ctcf – CCCTC-binding factor (zinc finger protein) in Danio rerio

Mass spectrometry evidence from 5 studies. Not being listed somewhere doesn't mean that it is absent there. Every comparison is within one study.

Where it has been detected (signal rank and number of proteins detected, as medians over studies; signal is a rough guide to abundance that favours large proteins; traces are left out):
larval trunk | #1100 of 5700 (1 study)
gastrointestinal tract | #1100 of 1700 (1 study)
endothelial cells | #1200 of 2000 (1 study)
PAC2 cells | #2900 of 6400 (1 study)
atrium | #2800 of 5300 (1 study)
ventricle | #3000 of 5000 (1 study)